== crk (V-crk avian sarcoma virus CT10 oncogene homolog) in Xenopus tropicalis ==

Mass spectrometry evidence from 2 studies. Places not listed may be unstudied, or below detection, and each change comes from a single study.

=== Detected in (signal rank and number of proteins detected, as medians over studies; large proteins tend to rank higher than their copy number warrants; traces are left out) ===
• toe tip; #850 of 2300 (1 study)
• toe tip with claw; #1100 of 2100 (1 study)
• back skin; #1200 of 2100 (1 study)
• embryo; #1200 of 1900 (1 study)